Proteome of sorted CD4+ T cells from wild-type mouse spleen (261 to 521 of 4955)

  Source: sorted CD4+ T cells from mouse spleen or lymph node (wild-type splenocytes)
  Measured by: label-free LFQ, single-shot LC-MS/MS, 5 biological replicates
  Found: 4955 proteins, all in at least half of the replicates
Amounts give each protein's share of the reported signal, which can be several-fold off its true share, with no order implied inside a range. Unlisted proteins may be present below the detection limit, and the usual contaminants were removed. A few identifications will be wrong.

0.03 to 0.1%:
  Abracl
  Acaa2
  Acadl
  Acat1
  Acin1
  Acot2/Acot1
  Adh5
  Adk
  Adsl
  Ahnak
  Ak2
  Aldh9a1
  Alyref/Alyref2
  Ankrd44
  Anp32b
  Anxa11
  Anxa2
  Ap1b1
  Apex1
  Api5
  Aprt
  Arf1/Arf3/Arf2
  Arhgap45
  Arpc5
  Atp5f1c
  Atp5po
  Bin2
  C1qbp
  Ca1
  Cad
  Capn1
  Capns1
  Cbr1
  Cdc42
  Chd4
  Cndp2
  Cnn2
  Cnpy2
  Copb1
  Copb2
  Coro1b
  Coro7
  Cox5b
  Cox6a1
  Cox6b1
  Ctsd
  Cycs
  Cyrib
  Dcps
  Ddx1
  Ddx17
  Ddx21
  Ddx3x/D1Pas1
  Ddx46
  Dek
  Dkc1
  Dld
  Dnm2
  Dock8
  Dpy30
  Dpysl2
  Eef1b
  Efhd2
  Eif2s1
  Eif2s3x
  Eif3b
  Eif3c
  Eif3e
  Eif3f
  Eif3i
  Eif3l
  Eprs1
  Erh
  Esd
  Esyt1
  Etfa
  Fasn
  Fermt3
  Fkbp4
  Fubp1
  Gart
  Gatd3
  Gimap7
  Gnai2
  Gnb1
  Gpx1
  Grap2
  Grb2
  Gspt1
  H1-1
  H1-4
  H2-K1
  Hadhb
  Hcfc1
  Hdac1
  Hdgf
  Hk1
  Hnrnpab
  Hnrnpll
  Hnrnpr
  Hnrnpul1
  Hsd17b10
  Hspe1
  Idh2
  Idh3a
  Impa1
  Itgal
  Kbtbd11
  Khsrp
  Lasp1
  Lbr
  Lgals9
  Lmna
  Lmnb2
  Luc7l2
  Mapk1
  Mapre1
  Matr3
  Mcm3
  Mcm6
  Mcm7
  Mthfd1
  Mthfd1l
  Mybbp1a
  Myo1g
  Nans
  Nap1l1
  Nherf1
  Nop58
  Nt5c
  Nup133
  Nup155
  Ogdh
  Pabpc1
  Pak2
  Pcbp2
  Pdia4
  Pfas
  Phb1
  Phgdh
  Pml
  Pnkp
  Pnn
  Pnp
  Ppib
  Ppp2cb
  Prdx3
  Prdx5
  Prkar1a
  Prmt1
  Prps2
  Psip1
  Psma2
  Psma3
  Psma4
  Psma5
  Psma7
  Psmb10
  Psmb2
  Psmb3
  Psmb4
  Psmb8
  Psmc4
  Psmd11
  Psmd13
  Psmd6
  Psmd7
  Ptbp3
  Ptma
  Puf60
  Pycard
  Pygb
  Ranbp2
  Rangap1
  Rbm25
  Rbm3
  Rhoa/Rhoc
  Rhog
  Rnh1
  Rpl10/Rpl10l
  Rpl10a
  Rpl11
  Rpl12
  Rpl13
  Rpl14
  Rpl15
  Rpl23a
  Rpl3
  Rpl30
  Rpl32
  Rpl4
  Rpl5
  Rpl6
  Rpl8
  Rpl9
  Rplp1
  Rplp2
  Rps11
  Rps13
  Rps15
  Rps16
  Rps18
  Rps19
  Rps20
  Rps5
  Rps7
  Rps8
  Rps9
  Rtcb
  Ruvbl1
  Ruvbl2
  Sars1
  Sf3a3
  Sf3b1
  Sf3b2
  Sh3kbp1
  Smarcc2
  Smc1a
  Smc3
  Smchd1
  Smu1
  Snd1
  Snrnp40
  Snrpd2
  Snrpn/Snrpb
  Sod2
  Sp100
  Srrm2
  Srrt
  Srsf2
  Srsf6
  Ssb
  Ssrp1
  St13
  Stat3
  Stat5a
  Stk4
  Sumo2
  Supt16h
  Supt5h
  Tes
  Tgtp2/Tgtp1
  Thrap3
  Thy1
  Tnpo1
  Top2b
  Tpp2
  Tsn
  U2af1
  U2af2
  Uba2
  Uggt1
  Uqcrc1
  Usp5
  Usp7
  Vars1
  Vasp
  Vps35
  Ywhag
  Ywhaq
  Zap70